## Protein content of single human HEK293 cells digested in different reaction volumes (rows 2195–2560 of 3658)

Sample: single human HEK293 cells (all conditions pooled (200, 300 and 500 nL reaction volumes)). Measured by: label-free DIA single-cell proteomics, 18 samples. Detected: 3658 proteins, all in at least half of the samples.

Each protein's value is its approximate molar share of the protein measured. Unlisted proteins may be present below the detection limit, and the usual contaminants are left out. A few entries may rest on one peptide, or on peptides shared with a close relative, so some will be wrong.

TMX4: 27 ppm; KLHDC4: 27 ppm; TRMT112: 27 ppm; METTL13: 27 ppm; COX19: 27 ppm; RWDD4: 27 ppm; SFT2D3: 27 ppm; MYO1B: 27 ppm; ALDH3A2: 27 ppm; POLR1B: 27 ppm; NAGK: 27 ppm; RTF2: 27 ppm; ORC4: 27 ppm; POGLUT3: 27 ppm; PSMG2: 27 ppm; ACACA: 27 ppm; ZPR1: 27 ppm; ASH2L: 27 ppm; OTUD6B: 27 ppm; POLR2B: 27 ppm; ACO1: 27 ppm; COPG1: 27 ppm.
NOL9: 27 ppm; NUP214: 27 ppm; SLC27A4: 27 ppm; PRKACA: 27 ppm; STAT1: 27 ppm; GATC: 27 ppm; PNPO: 27 ppm; SCAF4: 27 ppm; UBXN7: 27 ppm; TLE3: 27 ppm; SNRNP40: 27 ppm; C1orf122: 27 ppm; PPP2R1B: 27 ppm; PUDP: 27 ppm; NUP160: 27 ppm; LRRFIP1: 26 ppm; IRF2BP2: 26 ppm; DHX37: 26 ppm; METAP2: 26 ppm; DCTN5: 26 ppm; UBQLN4: 26 ppm; ACSL4: 26 ppm.
TIMM21: 26 ppm; NACC1: 26 ppm; LYN: 26 ppm; ATXN2: 26 ppm; TMEM123: 26 ppm; CCDC22: 26 ppm; CDC34: 26 ppm; CCNK: 26 ppm; PPIL2: 26 ppm; THOC7: 26 ppm; ZCRB1: 26 ppm; NCCRP1: 26 ppm; ENO2: 26 ppm; U2SURP: 26 ppm; DTNBP1: 26 ppm; YLPM1: 26 ppm; UBE2Z: 26 ppm; POLA1: 26 ppm; MAD1L1: 26 ppm; ACTR10: 26 ppm; AAAS: 26 ppm; SCAMP2: 26 ppm.
ADO: 26 ppm; CDCA8: 26 ppm; PSMB2: 26 ppm; CNOT1: 26 ppm; NUDT11: 26 ppm; ALDH1L2: 25 ppm; GOLPH3L: 25 ppm; MED21: 25 ppm; CNN2: 25 ppm; MTFP1: 25 ppm; AP1S2: 25 ppm; PRKAR1A: 25 ppm; HDHD5: 25 ppm; ADNP: 25 ppm; STAG2: 25 ppm; LSM2: 25 ppm; TBL2: 25 ppm; SENP3: 25 ppm; RIC8A: 25 ppm; DSG2: 25 ppm; CYFIP1: 25 ppm; PIGS: 25 ppm.
ANKHD1: 25 ppm; MRPS35: 25 ppm; CAPN1: 25 ppm; MECP2: 25 ppm; CPT2: 25 ppm; LIN7B: 25 ppm; MRPS18C: 25 ppm; TFB1M: 25 ppm; THG1L: 25 ppm; LNPK: 25 ppm; VPS4A: 25 ppm; DLD: 25 ppm; TBC1D9B: 25 ppm; GBA1: 25 ppm; STEAP3: 25 ppm; NAA30: 25 ppm; MNAT1: 25 ppm; LZTFL1: 25 ppm; DERL1: 25 ppm; CTR9: 25 ppm; SELENBP1: 24 ppm; TUBGCP2: 24 ppm.
PLGRKT: 24 ppm; ME1: 24 ppm; GOLIM4: 24 ppm; PLRG1: 24 ppm; DNAJC19: 24 ppm; PREPL: 24 ppm; RB1CC1: 24 ppm; LRRC57: 24 ppm; PRIM2: 24 ppm; KNSTRN: 24 ppm; IKBIP: 24 ppm; KCT2: 24 ppm; NSUN5: 24 ppm; ATR: 24 ppm; ESYT1: 24 ppm; ARRB2: 24 ppm; URB2: 24 ppm; PAK4: 24 ppm; SLC38A2: 24 ppm; TST: 24 ppm; CIAO1: 24 ppm; TPM2: 24 ppm.
ISOC2: 24 ppm; MID1: 24 ppm; AP2A1: 24 ppm; CHERP: 24 ppm; MIER1: 24 ppm; NEK7: 24 ppm; FUNDC2: 24 ppm; MGME1: 24 ppm; RBM15: 24 ppm; LUC7L3: 24 ppm; PREP: 24 ppm; NAA20: 24 ppm; SCRN3: 24 ppm; WDR70: 24 ppm; IDH3G: 24 ppm; WDR82: 24 ppm; TRAF2: 24 ppm; ITGB1: 24 ppm; DNAJB12: 24 ppm; AKAP1: 24 ppm; METTL3: 24 ppm; ATP6V1C1: 24 ppm.
AKAP8L: 24 ppm; PLOD2: 24 ppm; DHX36: 24 ppm; GPX4: 24 ppm; AKAP12: 24 ppm; ITPK1: 24 ppm; SLMAP: 24 ppm; ANAPC7: 24 ppm; NTHL1: 23 ppm; PTBP2: 23 ppm; TRIAP1: 23 ppm; TMEM38B: 23 ppm; GTPBP1: 23 ppm; SAMHD1: 23 ppm; FANCI: 23 ppm; POP1: 23 ppm; PDS5B: 23 ppm; GPN1: 23 ppm; LGALSL: 23 ppm; GYS1: 23 ppm; TEX10: 23 ppm; GATAD2A: 23 ppm.
NAF1: 23 ppm; LRWD1: 23 ppm; SF1: 23 ppm; PRKRA: 23 ppm; SEC63: 23 ppm; PCK2: 23 ppm; RAB6C: 23 ppm; NSMCE3: 23 ppm; TSC22D1: 23 ppm; FYTTD1: 23 ppm; C8orf33: 23 ppm; PSPH: 23 ppm; POLA2: 23 ppm; NUP43: 23 ppm; CENPV: 23 ppm; GATB: 23 ppm; ABT1: 23 ppm; BPIFA2: 23 ppm; NUP210: 23 ppm; GPT2: 23 ppm; P4HA2: 23 ppm; SPTB: 23 ppm.
MRPL18: 23 ppm; WDFY1: 23 ppm; BCKDHA: 23 ppm; AFDN: 23 ppm; SLBP: 23 ppm; SRP19: 22 ppm; WLS: 22 ppm; FLOT1: 22 ppm; MTA1: 22 ppm; PIP4K2C: 22 ppm; CXorf38: 22 ppm; GMFB: 22 ppm; XPO7: 22 ppm; ADD3: 22 ppm; UNG: 22 ppm; MECR: 22 ppm; RHBDD2: 22 ppm; TYMS: 22 ppm; NQO2: 22 ppm; SULT1A1: 22 ppm; LIG1: 22 ppm; STRBP: 22 ppm.
BCS1L: 22 ppm; GLUL: 22 ppm; TAF12: 22 ppm; FXR2: 22 ppm; SEPTIN6: 22 ppm; EBP: 22 ppm; ALDH16A1: 22 ppm; TCAF1: 22 ppm; JAM3: 22 ppm; SLC25A13: 22 ppm; ANKFY1: 22 ppm; TIPIN: 22 ppm; ARPIN: 22 ppm; SRA1: 22 ppm; COMMD7: 22 ppm; MTPAP: 22 ppm; PACSIN2: 22 ppm; GOLPH3: 22 ppm; SIN3A: 22 ppm; CMTR1: 22 ppm; METAP1: 22 ppm; EIF1AD: 22 ppm.
PRRC1: 22 ppm; GTF3C2: 22 ppm; FAIM: 22 ppm; DHRS7B: 22 ppm; TOE1: 22 ppm; POLR2A: 22 ppm; EXOSC4: 22 ppm; ZNF512: 22 ppm; LCMT1: 22 ppm; RANBP9: 21 ppm; NUDT9: 21 ppm; RP2: 21 ppm; MLF2: 21 ppm; PDE6D: 21 ppm; ELOVL1: 21 ppm; MRPS11: 21 ppm; LIMA1: 21 ppm; COX16: 21 ppm; DDX49: 21 ppm; COQ8A: 21 ppm; CWC22: 21 ppm; SCML2: 21 ppm.
RNMT: 21 ppm; SH3PXD2B: 21 ppm; SDE2: 21 ppm; KIF11: 21 ppm; DRAP1: 21 ppm; PCYT1A: 21 ppm; TBCC: 21 ppm; TRMT1L: 21 ppm; PCM1: 21 ppm; SMARCC2: 21 ppm; GCA: 21 ppm; LSG1: 21 ppm; STRN4: 21 ppm; USP15: 21 ppm; IMPACT: 21 ppm; LGALS1: 21 ppm; STX18: 21 ppm; SEC23IP: 21 ppm; ARL5A: 21 ppm; CUTC: 21 ppm; SCARB1: 21 ppm; SFXN4: 21 ppm.
RSRC2: 21 ppm; RAB3D: 21 ppm; ARPC1A: 20 ppm; ZFAND1: 20 ppm; STARD3NL: 20 ppm; QTRT2: 20 ppm; NIPSNAP1: 20 ppm; SRRM1: 20 ppm; FERMT2: 20 ppm; TNPO2: 20 ppm; PYCR3: 20 ppm; SUZ12: 20 ppm; SPRYD7: 20 ppm; PPFIA1: 20 ppm; PRPF38A: 20 ppm; SCCPDH: 20 ppm; SRPK1: 20 ppm; CTNNA1: 20 ppm; BCAT1: 20 ppm; EEA1: 20 ppm; CDC23: 20 ppm; PIGR: 20 ppm.
NCS1: 20 ppm; ARFGAP1: 20 ppm; TTC27: 20 ppm; KTI12: 20 ppm; ABRAXAS2: 20 ppm; ELP1: 20 ppm; RNF40: 20 ppm; ASCC2: 20 ppm; MRPL44: 20 ppm; RAB29: 20 ppm; LANCL1: 20 ppm; DTD1: 20 ppm; RAD51AP1: 20 ppm; COL16A1: 20 ppm; DPF2: 20 ppm; OSBPL9: 20 ppm; ATP5IF1: 20 ppm; TBC1D10B: 20 ppm; ZNF703: 20 ppm; GALNT7: 20 ppm; ABCF3: 20 ppm; TBC1D13: 20 ppm.
FRG1: 20 ppm; RAB13: 20 ppm; AP2A2: 20 ppm; SSU72: 20 ppm; SNTB2: 19 ppm; ASMTL: 19 ppm; PANK4: 19 ppm; FHL3: 19 ppm; ALKBH2: 19 ppm; RAB23: 19 ppm; SLC30A1: 19 ppm; VN1R5: 19 ppm; KLC2: 19 ppm; EMC3: 19 ppm; CRYZL1: 19 ppm; RANBP10: 19 ppm; SYS1: 19 ppm; SMARCB1: 19 ppm; CAAP1: 19 ppm; CWF19L1: 19 ppm; COPRS: 19 ppm; NDC1: 19 ppm.
GEMIN4: 19 ppm; HUWE1: 19 ppm; SHTN1: 19 ppm; PIR: 19 ppm; L2HGDH: 19 ppm; ACSL1: 19 ppm; YAP1: 19 ppm; QRICH1: 19 ppm; CDKAL1: 19 ppm; CBX2: 19 ppm; COX15: 19 ppm; COG6: 19 ppm; ACTN1: 19 ppm; SARS2: 19 ppm.